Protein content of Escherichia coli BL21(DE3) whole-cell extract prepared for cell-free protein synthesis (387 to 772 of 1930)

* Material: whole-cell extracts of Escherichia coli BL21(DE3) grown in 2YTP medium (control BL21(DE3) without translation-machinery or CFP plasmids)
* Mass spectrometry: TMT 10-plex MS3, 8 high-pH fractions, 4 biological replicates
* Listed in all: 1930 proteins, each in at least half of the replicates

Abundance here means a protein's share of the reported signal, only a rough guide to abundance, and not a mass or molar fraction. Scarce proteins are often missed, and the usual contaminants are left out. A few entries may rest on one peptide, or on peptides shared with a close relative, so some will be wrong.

rank	symbol	accession	amount (%)
387	ECBD_0744	A0A140N6F1	0.045
388	pfkA	A0A140SS75	0.045
389	thyA	A0A140N8Y2	0.045
390	hldE	A0A140N583	0.045
391	ECBD_3973	A0A140NE87	0.045
392	ybaB	A0A140NF80	0.044
393	ECBD_2187	A0A140NBV9	0.044
394	ECBD_3224	A0A140NCW5	0.044
395	cpoB	A0A140NCF6	0.044
396	ECBD_4273	A0A140NGA3	0.044
397	ECBD_0836	A0A140N6D7	0.044
398	ECBD_2468	A0A140NCQ6	0.044
399	glyQ	A0A140N690	0.044
400	ECBD_1864	A0A140NB21	0.043
401	nusB	A0A140NFD8	0.043
402	ECBD_2706	A0A140NAS5	0.043
403	speB	A0A140N813	0.043
404	ECBD_2913	A0A140NBD3	0.042
405	apt	A0A140NA53	0.042
406	ECBD_1824	A0A140NBF2	0.042
407	rpmG	A0A140N5Z7	0.042
408	yfbU	A0A140N737	0.042
409	rodZ	A0A140N731	0.042
410	yaeH	A0A140NG05	0.042
411	ECBD_1050	A0A140N6R1	0.041
412	ECBD_1616	A0A140NAW6	0.041
413	ECBD_0825	A0A140N6P6	0.041
414	ECBD_0340	A0A140N394	0.041
415	yeeX	A0A140N7W3	0.041
416	ECBD_1349	A0A140N5U8	0.04
417	ECBD_0338	A0A140N763	0.04
418	ECBD_3495	A0A140NDK1	0.04
419	pyrE	A0A140N4N0	0.04
420	rapA	A0A140NB60	0.04
421	ECBD_2592	A0A140NB56	0.039
422	arnC	A0A140N779	0.039
423	ECBD_1113	A0A140N8W1	0.039
424	ECBD_1173	A0A140N919	0.039
425	ECBD_3072	A0A140NEA4	0.039
426	ECBD_1883	A0A140NBC5	0.039
427	ECBD_1895	A0A140N7B9	0.038
428	ECBD_3798	A0A140NGY2	0.038
429	ECBD_1617	A0A140N8B9	0.038
430	map	A0A140NFG5	0.038
431	ECBD_0400	A0A140N6V1	0.038
432	ECBD_3979	A0A140NEW5	0.037
433	ECBD_0715	A0A140N610	0.037
434	ECBD_2988	A0A140NE23	0.037
435	ECBD_1916	A0A140N9Q6	0.037
436	proB	A0A140NAM8	0.037
437	dksA	A0A140NDZ7	0.037
438	hscA	A0A140N793	0.037
439	fucI	A0A140N420	0.036
440	mfd	A0A140NCP4	0.036
441	cysH	A0A140N725	0.035
442	purL	A0A140N7I9	0.035
443	seqA	A0A140NEN8	0.035
444	ilvE	A0A140NHP0	0.035
445	ECBD_2743	A0A140NE11	0.034
446	ilvA	A0A140ND38	0.034
447	cysD	A0A140N5X8	0.034
448	ghrB	A0A140N6R6	0.034
449	ECBD_2603	A0A140NDM9	0.033
450	rsmI	A0A140N5P0	0.033
451	ECBD_2246	A0A140NCM5	0.033
452	srmB	A0A140N989	0.033
453	acpP	A0A140NCR5	0.033
454	mqo	A0A140N9V4	0.033
455	ECBD_0514	A0A140N5H1	0.033
456	rnr	A0A140NCR0	0.033
457	ECBD_1340	A0A140N849	0.032
458	aroA	A0A140ND88	0.032
459	eco	A0A140N645	0.032
460	dsdA	A0A140N9H2	0.032
461	ECBD_3793	A0A140NGH6	0.032
462	ECBD_4097	A0A140SS90	0.032
463	ECBD_0490	A0A140N752	0.032
464	bamD	A0A140N9G6	0.032
465	mnmG	A0A140SSC4	0.032
466	rpoZ	A0A140N6J0	0.031
467	ECBD_2951	A0A140NC19	0.031
468	argC	A0A140NH47	0.031
469	fabH	A0A140N913	0.031
470	ECBD_2188	A0A140NC63	0.031
471	argI	A0A140NGB9	0.03
472	secY	A0A140N3I1	0.03
473	ECBD_3680	A0A140NGL5	0.03
474	ECBD_1095	A0A140N8V5	0.03
475	ECBD_0006	A0A140N1P7	0.03
476	ECBD_1808	A0A140NAV2	0.03
477	ECBD_1042	A0A140N655	0.03
478	ECBD_3492	A0A140NFJ8	0.03
479	ECBD_2983	A0A140NC78	0.03
480	ECBD_0241	A0A140N2B1	0.03
481	dxs	A0A140NEV3	0.03
482	ghrA	A0A140NAE3	0.03
483	ECBD_0829	A0A140N3T1	0.03
484	ECBD_0385	A0A140N4Y2	0.03
485	ECBD_0923	A0A140N8Q7	0.029
486	gshA	A0A140N644	0.029
487	prmB	A0A140N5S7	0.029
488	rph	A0A140N2L7	0.029
489	ECBD_1982	A0A140N9A3	0.029
490	ECBD_0361	A0A140N5E1	0.029
491	fdhE	A0A140NCR3	0.029
492	ECBD_4107	A0A140SS92	0.029
493	ECBD_1099	A0A140N9H5	0.029
494	rlmI	A0A140ND33	0.028
495	aroK	A0A140N6R9	0.028
496	erpA	A0A140NBN4	0.028
497	ECBD_2033	A0A140N6Z1	0.028
498	ECBD_0934	A0A140N8R5	0.028
499	fur	A0A140NE13	0.028
500	lpoA	A0A140N604	0.027
501	ftsY	A0A140N564	0.027
502	betB	A0A140ND42	0.027
503	ECBD_0269	A0A140N729	0.027
504	ECBD_4239	A0A140SSB8	0.027
505	purU	A0A140NAF7	0.027
506	ubiE	A0A140NDR8	0.027
507	ECBD_1036	A0A140N500	0.027
508	argE	A0A140SS84	0.027
509	ECBD_2977	A0A140NBK3	0.027
510	ECBD_1020	A0A140N6N7	0.027
511	ECBD_3923	A0A140NGQ8	0.026
512	menB	A0A140N9M9	0.026
513	ECBD_0702	A0A140N7R1	0.026
514	ECBD_0844	A0A140N4H6	0.026
515	ECBD_3799	A0A140NED8	0.026
516	nanA	A0A140N3N8	0.026
517	ECBD_3875	A0A140NCT2	0.026
518	mpl	A0A140NDR7	0.026
519	rimM	A0A140N719	0.026
520	ECBD_0185	A0A140N6A0	0.026
521	murC	A0A140NG76	0.025
522	lpxA	A0A140NCU2	0.025
523	rimO	A0A140NDJ4	0.025
524	ECBD_1992	A0A140N9B3	0.025
525	ECBD_0192	A0A140N3X6	0.025
526	ECBD_2044	A0A140N8Y8	0.025
527	pcnB	A0A140NG24	0.025
528	crl	A0A140NF84	0.025
529	ECBD_0641	A0A140N7Y1	0.025
530	tatA	A0A140NHF3	0.025
531	mnmA	A0A140NCM3	0.025
532	ECBD_1489	A0A140N9Z8	0.025
533	uvrA	A0A140NGV4	0.025
534	wecC	A0A140NG83	0.024
535	ECBD_1993	A0A140N6V3	0.024
536	arnD	A0A140N7R5	0.024
537	argB	A0A140NEG9	0.024
538	ECBD_1981	A0A140NBW4	0.024
539	hslO	A0A140N2J1	0.024
540	solA	A0A140NBE2	0.024
541	ECBD_0502	A0A140N3M3	0.024
542	ispH	A0A140NGD5	0.024
543	ECBD_2927	A0A140NA70	0.024
544	parC	A0A140N7T4	0.024
545	murE	A0A140NFN5	0.024
546	nuoI	A0A140N885	0.024
547	ECBD_0590	A0A140N7U0	0.024
548	clpP	A0A140NEW8	0.024
549	ECBD_2492	A0A140NAX3	0.024
550	ECBD_1632	A0A140NAN4	0.023
551	ECBD_1735	A0A140N8N2	0.023
552	ECBD_2724	A0A140NBE6	0.023
553	ECBD_1131	A0A140N4K8	0.023
554	bamB	A0A140N9F5	0.023
555	ECBD_2386	A0A140N8N3	0.023
556	ECBD_1425	A0A140N7A0	0.023
557	tgt	A0A140NFF4	0.023
558	ECBD_2908	A0A140NB96	0.023
559	ibpA	A0A140N1Q5	0.023
560	hflX	A0A140NDX8	0.022
561	efp	A0A140SS30	0.022
562	ECBD_0549	A0A140N7A7	0.022
563	guaC	A0A140NE35	0.022
564	ECBD_3198	A0A140NC64	0.022
565	ECBD_2353	A0A140NCL7	0.022
566	add	A0A140N9F0	0.022
567	ECBD_3645	A0A140NFZ6	0.022
568	mtnN	A0A140NFE6	0.022
569	ECBD_1828	A0A140NAX1	0.022
570	minE	A0A140NB50	0.022
571	rcsF	A0A140NBJ5	0.022
572	ECBD_0513	A0A140N5T5	0.021
573	lolA	A0A140NBC4	0.021
574	rnc	A0A140N998	0.021
575	ECBD_4212	A0A140NFJ7	0.021
576	ECBD_0396	A0A140N2N4	0.021
577	ECBD_0493	A0A140N5R4	0.021
578	ECBD_3806	A0A140NEX7	0.021
579	thiI	A0A140NCA6	0.021
580	rlmL	A0A140ND50	0.021
581	ECBD_2693	A0A140NDW1	0.02
582	gmk	A0A140N457	0.02
583	ECBD_1420	A0A140N8C2	0.02
584	ECBD_2804	A0A140NBR2	0.02
585	ECBD_2717	A0A140NDB2	0.02
586	ECBD_0982	A0A140N5Z1	0.02
587	ECBD_2101	A0A140NBX3	0.02
588	msrB	A0A140N9J5	0.02
589	deoC	A0A140NGH9	0.02
590	ECBD_4240	A0A140SSA1	0.02
591	yceI	A0A140NAV5	0.02
592	ECBD_3175	A0A140NF68	0.02
593	ECBD_3616	A0A140NC35	0.02
594	ycfP	A0A140NDC1	0.02
595	ECBD_2375	A0A140NCH2	0.02
596	ECBD_0002	A0A140N4F0	0.019
597	ycdX	A0A140N8F4	0.019
598	rbfA	A0A140N5Y7	0.019
599	panD	A0A140NAY9	0.019
600	ECBD_1090	A0A140N6U7	0.019
601	ECBD_3911	A0A140NC48	0.019
602	ECBD_1879	A0A140N914	0.019
603	rihA	A0A140NAD8	0.019
604	pdxJ	A0A140N7H9	0.019
605	ECBD_0816	A0A140N6B2	0.019
606	selD	A0A140N6I5	0.019
607	ECBD_2648	A0A140NDE9	0.019
608	kdsB	A0A140ND77	0.019
609	ECBD_1922	A0A140NB59	0.019
610	glk	A0A140N9C3	0.019
611	ECBD_2432	A0A140NA29	0.019
612	rsmA	A0A140NE88	0.018
613	prfA	A0A140NAI0	0.018
614	pyrH	A0A140NCV1	0.018
615	ECBD_0729	A0A140N5B5	0.018
616	ECBD_2243	A0A140N893	0.018
617	ECBD_1813	A0A140N929	0.018
618	ubiG	A0A140N9T6	0.018
619	ECBD_3918	A0A140NEQ9	0.018
620	orn	A0A140NEL3	0.018
621	ECBD_2347	A0A140NAK1	0.018
622	ECBD_2784	A0A140NE46	0.018
623	ECBD_0711	A0A140N850	0.018
624	gatY	A0A140NA64	0.018
625	yeiP	A0A140N7F8	0.018
626	ECBD_1959	A0A140N9U3	0.018
627	ECBD_3632	A0A140NDD2	0.018
628	ribB	A0A140N3F8	0.018
629	ribA	A0A140NCA7	0.018
630	ECBD_1545	A0A140NAQ0	0.018
631	ECBD_0686	A0A140N8C8	0.018
632	ECBD_1613	A0A140N6J8	0.017
633	proC	A0A140NCE2	0.017
634	ECBD_1356	A0A140N9I5	0.017
635	ECBD_2515	A0A140N896	0.017
636	panB	A0A140NDI9	0.017
637	tolQ	A0A140NBE4	0.017
638	ECBD_3614	A0A140NG09	0.017
639	ECBD_2469	A0A140N8X2	0.017
640	ECBD_2501	A0A140NB97	0.017
641	ECBD_4083	A0A140NF74	0.017
642	ttcA	A0A140NCD6	0.017
643	ECBD_1918	A0A140NBQ7	0.017
644	ECBD_0330	A0A140N385	0.017
645	ECBD_0392	A0A140N5H3	0.017
646	ECBD_0580	A0A140N7T0	0.016
647	ECBD_2376	A0A140N8M5	0.016
648	ECBD_3179	A0A140NEK7	0.016
649	ECBD_3920	A0A140NER5	0.016
650	ECBD_0565	A0A140N7Z8	0.016
651	yjgA	A0A140NBS9	0.016
652	lolB	A0A140NA12	0.016
653	ECBD_2313	A0A140NCI3	0.016
654	ECBD_2987	A0A140NBL1	0.016
655	ECBD_3791	A0A140NDQ8	0.016
656	aroB	A0A140N784	0.016
657	ECBD_0183	A0A140N692	0.016
658	ECBD_1369	A0A140N5W3	0.016
659	ECBD_2356	A0A140N8K8	0.016
660	ECBD_2536	A0A140NAB8	0.016
661	ECBD_4003	A0A140NEB1	0.016
662	dapB	A0A140NEB2	0.016
663	ECBD_2860	A0A140NB76	0.016
664	ECBD_1165	A0A140N934	0.016
665	engB	A0A140NFE8	0.016
666	ECBD_2993	A0A140NC86	0.016
667	ECBD_2444	A0A140NCK3	0.016
668	ECBD_1491	A0A140N8J0	0.016
669	ECBD_3981	A0A140NEX9	0.016
670	ECBD_0541	A0A140N7A3	0.016
671	ECBD_0288	A0A140N4W8	0.016
672	ECBD_2921	A0A140NBY9	0.015
673	purC	A0A140N6N3	0.015
674	ECBD_4181	A0A140NG19	0.015
675	rsmG	A0A140SSB1	0.015
676	ECBD_0710	A0A140N7S3	0.015
677	murF	A0A140NFS6	0.015
678	lptE	A0A140NE42	0.015
679	ECBD_1878	A0A140NBK6	0.015
680	ECBD_1021	A0A140N4A2	0.015
681	ECBD_1251	A0A140N7A8	0.015
682	ECBD_1058	A0A140N6Z3	0.015
683	ECBD_1344	A0A140N539	0.015
684	ECBD_0739	A0A140N5C4	0.015
685	ECBD_2500	A0A140N903	0.015
686	aroD	A0A140N8Q2	0.015
687	ECBD_1087	A0A140N7E7	0.015
688	yeeN	A0A140N7X1	0.015
689	ECBD_2398	A0A140NAP6	0.015
690	ECBD_0687	A0A140N5Q7	0.015
691	ECBD_2646	A0A140NAL9	0.015
692	ECBD_3250	A0A140NEZ7	0.015
693	ECBD_1822	A0A140N9E9	0.015
694	udk	A0A140N7Q1	0.015
695	pdxY	A0A140NBG9	0.015
696	ECBD_1419	A0A140N619	0.015
697	ECBD_3301	A0A140NF13	0.015
698	ECBD_3470	A0A140NFF5	0.015
699	ECBD_2985	A0A140NC46	0.015
700	ECBD_2823	A0A140NC71	0.015
701	ftsN	A0A140NF78	0.014
702	secF	A0A140NB33	0.014
703	msbA	A0A140NBS6	0.014
704	iscA	A0A140N5B7	0.014
705	obg	A0A140N7B6	0.014
706	rsmC	A0A140NDZ5	0.014
707	ECBD_3176	A0A140NCM7	0.014
708	pyrF	A0A140NCW6	0.014
709	mdoB	A0A140NE03	0.014
710	ECBD_3988	A0A140NFG4	0.014
711	cysA	A0A140N7J3	0.014
712	nagZ	A0A140NAR1	0.014
713	amn	A0A140NAF5	0.014
714	truD	A0A140N964	0.014
715	ECBD_2793	A0A140NC34	0.014
716	ybeD	A0A140NE54	0.014
717	ECBD_0932	A0A140N5U1	0.014
718	ubiD	A0A140NFG9	0.014
719	ligA	A0A140N7D0	0.014
720	truB	A0A140N5M2	0.014
721	ECBD_1159	A0A140N9N6	0.014
722	parE	A0A140N599	0.014
723	mtlD	A0A140N4A1	0.014
724	mdoD	A0A140N9Y8	0.014
725	ECBD_2021	A0A140NC00	0.014
726	ECBD_3624	A0A140NG17	0.014
727	wzzE	A0A140NI62	0.014
728	ECBD_2227	A0A140N9E7	0.014
729	ECBD_0302	A0A140N2F9	0.014
730	ECBD_4304	A0A140NGD3	0.014
731	hfq	A0A140NGK1	0.014
732	ECBD_0212	A0A140N3Z1	0.013
733	ECBD_0567	A0A140N347	0.013
734	rlmN	A0A140N9P4	0.013
735	purH	A0A140SS76	0.013
736	ECBD_0532	A0A140N3P8	0.013
737	aroC	A0A140N836	0.013
738	metJ	A0A140NEJ4	0.013
739	rlmJ	A0A140N421	0.013
740	ECBD_1360	A0A140N866	0.013
741	rpmI	A0A140N9E3	0.013
742	fmt	A0A140N7N2	0.013
743	ECBD_0087	A0A140N465	0.013
744	ECBD_2350	A0A140N7S8	0.013
745	uxuA	A0A140NE56	0.013
746	ECBD_0562	A0A140N3S1	0.013
747	ECBD_0529	A0A140N788	0.013
748	ispF	A0A140N6S0	0.013
749	murG	A0A140NDM3	0.013
750	rhlE	A0A140NBQ1	0.013
751	ECBD_4131	A0A140NFB9	0.013
752	hslV	A0A140NHQ8	0.013
753	pyrB	A0A140NGW9	0.013
754	murQ	A0A140N6T1	0.013
755	murD	A0A140ND30	0.013
756	gpsA	A0A140N6N2	0.013
757	minC	A0A140NCN7	0.013
758	def	A0A140N556	0.013
759	tsaD	A0A140N5Q1	0.012
760	ECBD_3678	A0A140NEK5	0.012
761	hemE	A0A140NH17	0.012
762	hemC	A0A140NEY3	0.012
763	ECBD_2513	A0A140NDE1	0.012
764	trmA	C5WBK5	0.012
765	ECBD_4111	A0A140NFA1	0.012
766	ECBD_0533	A0A140N5V1	0.012
767	ECBD_1474	A0A140N7Y4	0.012
768	yejK	A0A140N8H2	0.012
769	ECBD_4264	A0A140NFP6	0.012
770	wecE	A0A140NHM2	0.012
771	trmJ	A0A140N6H9	0.012
772	pth	A0A140NB23	0.012